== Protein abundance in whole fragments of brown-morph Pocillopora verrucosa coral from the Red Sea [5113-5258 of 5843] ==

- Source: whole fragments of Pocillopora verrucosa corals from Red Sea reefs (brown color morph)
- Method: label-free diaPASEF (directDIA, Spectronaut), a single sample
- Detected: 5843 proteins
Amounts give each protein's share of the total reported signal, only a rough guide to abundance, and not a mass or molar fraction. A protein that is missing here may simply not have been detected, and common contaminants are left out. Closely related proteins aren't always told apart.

5113. Pver_g3091.t1 Replication protein A 32 kDa subunit (RP-A p32) (Replication factor A protein 2) (RF-A protein 2)  18 ppm
5114. Pver_g1748.t2 Rho GTPase-activating protein 29 (Rho-type GTPase-activating protein 29)  18 ppm
5115. Pver_g4731.t1 Stretch-activated cation channel MID1 (Mating pheromone-induced death protein 2)  18 ppm
5116. Pver_g730.t1 Poly(U)-specific endoribonuclease homolog (EC 3.1.-.-) (Protein endoU) (Uridylate-specific endoribonuclease homolog)  18 ppm
5117. Pver_g12103.t2  18 ppm
5118. Pver_g1373.t1.1.5de5c972 Phosphatidate phosphatase LPIN3 (EC 3.1.3.4) (Lipin-3)  18 ppm
5119. Pver_g25722.t1 MANEC domain-containing protein  18 ppm
5120. Pver_g18308.t2 Pleckstrin homology domain-containing family G member 4B (PH domain-containing family G member 4B)  18 ppm
5121. Pver_split_gene_g12735-g12735.t1-m498 Neuronal acetylcholine receptor subunit beta-3  18 ppm
5122. Pver_g11756.t1 Uncharacterized protein  18 ppm
5123. Pver_g14587.t1 Microfibrillar-associated protein 1 (Spliceosome B complex protein MFAP1)  18 ppm
5124. Pver_g17315.t1 Signal peptide, CUB and EGF-like domain-containing protein 2 (Protein You)  18 ppm
5125. Pver_g2369.t1 Ephexin-1 (Eph-interacting exchange protein) (Neuronal guanine nucleotide exchange factor)  18 ppm
5126. Pver_g12172.t1 ATP-binding cassette sub-family B member 7, mitochondrial (ATP-binding cassette transporter 7) (ABC transporter 7 protein)  18 ppm
5127. Pver_g11517.t1 Heat shock protein Hsp-16.48/Hsp-16.49  18 ppm
5128. Pver_g26159.t1 Charged multivesicular body protein 7 (Chromatin-modifying protein 7)  18 ppm
5129. Pver_g3722.t1 C-type mannose receptor 2 (Lectin lambda) (Macrophage mannose receptor 2) (CD antigen CD280)  18 ppm
5130. Pver_g1013.t2 Adhesion G-protein coupled receptor D1 (G-protein coupled receptor 133)  18 ppm
5131. Pver_g7807.t1 Heat shock 70 kDa protein 12A  18 ppm
5132. Pver_g17152.t2  18 ppm
5133. Pver_g15612.t1 Capsule biosynthesis protein CapA  18 ppm
5134. Pver_g14568.t1 Cadherin EGF LAG seven-pass G-type receptor 2 (Flamingo homolog)  18 ppm
5135. Pver_g17902.t1  18 ppm
5136. Pver_g1222.t1  18 ppm
5137. Pver_g13792.t1 UBX domain-containing protein 6 (UBX domain-containing protein 1)  18 ppm
5138. Pver_g14817.t2 Coiled-coil domain-containing protein 91 (GGA-binding partner) (p56 accessory protein)  18 ppm
5139. Pver_g4680.t1 Dystrophin  18 ppm
5140. Pver_g14978.t1 Testis-expressed protein 2 (Transmembrane protein 96)  18 ppm
5141. Pver_g14009.t1 39S ribosomal protein L53, mitochondrial (L53mt) (MRP-L53) (Mitochondrial large ribosomal subunit protein mL53)  18 ppm
5142. Pver_g7384.t1 DNA-binding protein Ets97D (D-elg)  17 ppm
5143. Pver_g11435.t1 Peroxisomal acyl-coenzyme A oxidase 1 (AOX) (EC 1.3.3.6) (Palmitoyl-CoA oxidase) (Straight-chain acyl-CoA oxidase) (SCOX)  17 ppm
5144. Pver_g386.t1 Peptide-N(4)-(N-acetyl-beta-glucosaminyl)asparagine amidase (PNGase) (EC 3.5.1.52) (N-glycanase 1) (Peptide:N-glycanase)  17 ppm
5145. Pver_g18198.t1 Uncharacterized protein  17 ppm
5146. Pver_g8796.t1 Protocadherin-16 (Protein Dchs1) (Protein dachsous homolog 1)  17 ppm
5147. Pver_g964.t1 Mediator of RNA polymerase II transcription subunit 19 (Mediator complex subunit 19)  17 ppm
5148. Pver_g13883.t1 Phosphoribosyl pyrophosphate synthase-associated protein 2 (PRPP synthase-associated protein 2)  17 ppm
5149. Pver_g15502.t1 Uncharacterized protein  17 ppm
5150. Pver_g6346.t1 Protein HID1 (Down-regulated in multiple cancers 1) (HID1 domain-containing protein) (Protein hid-1 homolog)  17 ppm
5151. Pver_g1498.t1 Signal-induced proliferation-associated 1-like protein 2 (SIPA1-like protein 2)  17 ppm
5152. Pver_g6032.t1 Tetratricopeptide repeat protein 4 (TPR repeat protein 4)  17 ppm
5153. Pver_g7381.t1 Intraflagellar transport protein 74 homolog (Capillary morphogenesis gene 1 protein) (CMG-1) (Coiled-coil domain-containing protein 2)  17 ppm
5154. Pver_g8227.t1 Thiopurine S-methyltransferase (EC 2.1.1.67) (Thiopurine methyltransferase)  17 ppm
5155. Pver_g7414.t2 Sacsin (DnaJ homolog subfamily C member 29) (DNAJC29)  17 ppm
5156. Pver_g11160.t1 Nucleoporin NUP188 homolog (hNup188)  17 ppm
5157. Pver_g13654.t1 Growth arrest-specific protein 1 (GAS-1)  17 ppm
5158. Pver_g18370.t2 Solute carrier family 22 member 15  17 ppm
5159. Pver_g7466.t1 Uncharacterized protein  17 ppm
5160. Pver_g10707.t1 G domain-containing protein  17 ppm
5161. Pver_g19857.t1 G-protein-signaling modulator 2 (Mosaic protein LGN)  17 ppm
5162. Pver_g20439.t1 Receptor-type tyrosine-protein phosphatase delta (Protein-tyrosine phosphatase delta) (R-PTP-delta) (EC 3.1.3.48)  17 ppm
5163. Pver_g9374.t1 Protein FAM126B  17 ppm
5164. Pver_g26157.t1 Oncoprotein-induced transcript 3 protein (Liver-specific zona pellucida domain-containing protein)  17 ppm
5165. Pver_g26243.t2 Neuronal pentraxin-1 (NP1) (Neuronal pentraxin I) (NP-I)  17 ppm
5166. Pver_g598.t2 Peptidase M20 domain-containing protein 2 (Aminoacylase-1-like protein 2)  17 ppm
5167. Pver_g5864.t1  17 ppm
5168. Pver_g8443.t1_g8444.t1 Transforming growth factor beta regulator 1 (Nuclear interactor of ARF and Mdm2)  17 ppm
5169. Pver_g11672.t1 Centromere protein C (CENP-C) (Centromere autoantigen C) (Centromere protein C 1) (CENP-C 1)  17 ppm
5170. Pver_g12470.t2 E3 ubiquitin-protein ligase RNF14 (EC 2.3.2.31) (Androgen receptor-associated protein 54) (HFB30) (RING finger protein 14) (Triad2 protein)  17 ppm
5171. Pver_g7346.t1 Glucosamine-6-phosphate isomerase 1 (EC 3.5.99.6) (Glucosamine-6-phosphate deaminase 1) (GNPDA 1) (GlcN6P deaminase 1) (Oscillin)  17 ppm
5172. Pver_g7430.t1  17 ppm
5173. Pver_g8502.t1  17 ppm
5174. Pver_g14629.t2 Cell death activator CIDE-B (Cell death-inducing DFFA-like effector B)  17 ppm
5175. Pver_g5037.t1 Acetolactate synthase-like protein (EC 2.2.1.-) (IlvB-like protein)  17 ppm
5176. Pver_g17251.t1 Nucleolar GTP-binding protein 1 (Chronic renal failure gene protein) (GTP-binding protein NGB)  17 ppm
5177. Pver_g2835.t1 Uncharacterized protein  17 ppm
5178. Pver_g12135.t1 Probable ATP-dependent RNA helicase DDX46 (EC 3.6.4.13) (DEAD box protein 46) (PRP5 homolog)  17 ppm
5179. Pver_g26155.t1 Proliferation marker protein Ki-67 (Antigen identified by monoclonal antibody Ki-67) (Antigen KI-67) (Antigen Ki67)  17 ppm
5180. Pver_g4470.t1 Fibrillin-1  17 ppm
5181. Pver_g13947.t1 Isocitrate dehydrogenase  17 ppm
5182. Pver_g715.t1 Probable ethanolamine kinase (EC 2.7.1.82)  17 ppm
5183. Pver_g15641.t1 Dolichyl-phosphate beta-glucosyltransferase (DolP-glucosyltransferase) (EC 2.4.1.117) (Asparagine-linked glycosylation protein 5 homolog)  17 ppm
5184. Pver_g8123.t1 Polycystic kidney disease protein 1-like 3 (PC1-like 3 protein) (Polycystin-1L3)  17 ppm
5185. Pver_g14292.t1 Phosphatidylinositol 4-kinase alpha (PI4-kinase alpha) (PI4K-alpha) (PtdIns-4-kinase alpha) (EC 2.7.1.67)  17 ppm
5186. Pver_g12417.t1 Dihydropyrimidine dehydrogenase  17 ppm
5187. Pver_g10406.t1 TBC1 domain family member 5  17 ppm
5188. Pver_g13132.t1 Protein RRP5 homolog (Apoptosis-linked gene 4 protein) (Programmed cell death protein 11)  17 ppm
5189. Pver_g2363.t1 Rap1 GTPase-activating protein 1 (Rap1GAP) (Rap1GAP1) (ARPP-90)  17 ppm
5190. Pver_g16730.t1 E3 ubiquitin-protein ligase TRIM71 (EC 2.3.2.27) (Protein lin-41 homolog) (RING-type E3 ubiquitin transferase TRIM71) (Tripartite motif-containing protein 71)  17 ppm
5191. Pver_g8985.t1 Copine-8 (Copine VIII)  17 ppm
5192. Pver_g5696.t1 Uncharacterized protein YwbO  17 ppm
5193. Pver_g5687.t1 MAM and LDL-receptor class A domain-containing protein 2 (Skeletal organic matrix MAM and LDL-receptor 2) (SOM MAM and LDL-receptor 2)  17 ppm
5194. Pver_g7759.t2 Snake venom metalloprotease inhibitor 02D01  17 ppm
5195. Pver_g4001.t1 Amphiphysin  17 ppm
5196. Pver_g16088.t1  17 ppm
5197. Pver_g1732.t2 Uncharacterized protein  17 ppm
5198. Pver_g1875.t1 Fatty acid amide hydrolase (EC 3.5.1.99) (N-acylethanolamine amidohydrolase)  17 ppm
5199. Pver_g26073.t1 Kinesin-II 95 kDa subunit (KRP-85/95 95 kDa subunit)  17 ppm
5200. Pver_g7670.t2  17 ppm
5201. Pver_g9515.t1 Uncharacterized protein  17 ppm
5202. Pver_g9550.t1 Uncharacterized protein TM_0508  17 ppm
5203. Pver_g1154.t1 RNA-binding protein pno1  17 ppm
5204. Pver_g19568.t2 Tyrosine kinase receptor Cad96Ca (EC 2.7.10.1) (Cadherin-96Ca) (Tyrosine kinase receptor HD-14)  17 ppm
5205. Pver_g3618.t2 Kinesin-like protein KIN-14Q  17 ppm
5206. Pver_g16139.t1 Propionyl-CoA carboxylase beta chain, mitochondrial (PCCase subunit beta) (EC 6.4.1.3) (Propanoyl-CoA:carbon dioxide ligase subunit beta)  17 ppm
5207. Pver_g25163.t1 G-protein-signaling modulator 2 (Mosaic protein LGN)  17 ppm
5208. Pver_g14137.t1 26S proteasome non-ATPase regulatory subunit 1 (26S proteasome regulatory subunit RPN2) (26S proteasome regulatory subunit S1)  17 ppm
5209. Pver_g4457.t1 TP53-binding protein 1 (53BP1) (p53-binding protein 1) (p53BP1)  17 ppm
5210. Pver_g10798.t1 BTB/POZ domain-containing protein KCTD6  17 ppm
5211. Pver_g12182.t1 TBC1 domain family member 23  17 ppm
5212. Pver_g11516.t1 Heat shock protein Hsp-16.1/Hsp-16.11  17 ppm
5213. Pver_g8668.t1 Guanylate-binding protein 6  16 ppm
5214. Pver_g1402.t1 Ribonucleoprotein PTB-binding 1 (Protein raver-1)  16 ppm
5215. Pver_g25588.t1 Gamma-aminobutyric acid receptor subunit rho-1 (GABA(A) receptor subunit rho-1) (GABA(C) receptor)  16 ppm
5216. Pver_g6617.t1 Tripeptidyl-peptidase 2 (TPP-2) (EC 3.4.14.10) (Tripeptidyl aminopeptidase) (Tripeptidyl-peptidase II) (TPP-II)  16 ppm
5217. Pver_g12808.t1 DNA-directed RNA polymerases I, II, and III subunit RPABC5 (RNA polymerases I, II, and III subunit ABC5) (RPB10 homolog)  16 ppm
5218. Pver_g5104.t1 Protein SMG8 (Protein smg-8 homolog)  16 ppm
5219. Pver_g1048.t1 Histidine biosynthesis trifunctional protein  16 ppm
5220. Pver_g2265.t1 Intraflagellar transport protein 27 homolog (IFT27) (Putative GTP-binding protein RAY-like) (Rab-like protein 4)  16 ppm
5221. Pver_g2200.t1 Guanylate-binding protein 6 (GTP-binding protein 6) (GBP-6) (Guanine nucleotide-binding protein 6)  16 ppm
5222. Pver_g5865.t1 Transcription factor AP-2-alpha (AP2-alpha) (AP-2 transcription factor) (Activating enhancer-binding protein 2-alpha) (Activator protein 2) (AP-2)  16 ppm
5223. Pver_g126.t1 Zinc finger ZZ-type and EF-hand domain-containing protein 1  16 ppm
5224. Pver_g17501.t1 E3 ubiquitin-protein ligase RNF213 (EC 2.3.2.27) (EC 3.6.4.-) (Mysterin) (RING finger protein 213) (RING-type E3 ubiquitin transferase RNF213)  16 ppm
5225. Pver_g13646.t1 DENN domain-containing protein 1A (Connecdenn)  16 ppm
5226. Pver_g1853.t1 Putative potassium channel protein YugO  16 ppm
5227. Pver_g3100.t1 Cold shock domain-containing protein E1  16 ppm
5228. Pver_g11589.t2 Bridging integrator 3  16 ppm
5229. Pver_g7760.t1 Sacsin (DnaJ homolog subfamily C member 29) (DNAJC29)  16 ppm
5230. Pver_g8313.t1 Low-density lipoprotein receptor-related protein 4 (LRP-4) (Multiple epidermal growth factor-like domains 7)  16 ppm
5231. Pver_g9854.t2 Transformation/transcription domain-associated protein (Tra1 homolog)  16 ppm
5232. Pver_g13338.t1 Thioredoxin-like_fold domain-containing protein  16 ppm
5233. Pver_g25938.t1  16 ppm
5234. Pver_g11677.t1 Universal stress protein MJ0577 (USP MJ0577)  16 ppm
5235. Pver_g15749.t1 Anthocyanidin reductase ((2S)-flavan-3-ol-forming) (VvANR) (EC 1.3.1.112)  16 ppm
5236. Pver_g2280.t2 ER membrane protein complex subunit 6 (Transmembrane protein 93)  16 ppm
5237. Pver_g7302.t1 MIEF1 upstream open reading frame protein (Alternative MIEF1 protein) (AltMIEF1) (MIEF1 microprotein) (MIEF1-MP)  16 ppm
5238. Pver_g4657.t1 14-3-3 protein epsilon (14-3-3E)  16 ppm
5239. Pver_g747.t2 Retinoic acid-induced protein 1  16 ppm
5240. Pver_g16041.t1 Coiled-coil domain-containing protein 22 homolog  16 ppm
5241. Pver_g1819.t1  16 ppm
5242. Pver_g20600.t1 Uncharacterized protein  16 ppm
5243. Pver_g1453.t1 Glypican-6  16 ppm
5244. Pver_g12445.t1 MIEAP domain-containing protein  16 ppm
5245. Pver_g12440.t1 Uncharacterized protein  16 ppm
5246. Pver_g4362.t1 Collagen alpha-5(VI) chain (Collagen alpha-1(XXIX) chain)  16 ppm
5247. Pver_g13656.t1 Double-stranded RNA-binding protein 2 (dsRNA-binding protein 2) (AtDRB2)  16 ppm
5248. Pver_g9176.t1 Histidine ammonia-lyase (Histidase) (EC 4.3.1.3)  16 ppm
5249. Pver_g725.t1 Trefoil factor 2 (Spasmolytic polypeptide) (SP)  16 ppm
5250. Pver_g4374.t1 Ectopic P granules protein 5 homolog  16 ppm
5251. Pver_g13631.t1 Zinc finger protein 235 (Zinc finger protein 270) (Zinc finger protein 93 homolog) (Zfp-93) (Zinc finger protein HZF6)  16 ppm
5252. Pver_g11797.t1 Leucine-rich repeat serine/threonine-protein kinase 1 (EC 2.7.11.1)  16 ppm
5253. Pver_g1958.t2 Collagen alpha-2(V) chain  16 ppm
5254. Pver_g855.t1 Probable calcium-binding protein CML25 (Calmodulin-like protein 25)  16 ppm
5255. Pver_g9639.t1 Uncharacterized secreted protein ARB_06907  16 ppm
5256. Pver_g9032.t1 Carboxypeptidase D (EC 3.4.17.22) (CPD-2) (Metallocarboxypeptidase D)  16 ppm
5257. Pver_g17246.t1 Universal stress protein Mb2019 (USP Mb2019)  16 ppm
5258. Pver_g4735.t1 Zinc finger B-box domain-containing protein 1  16 ppm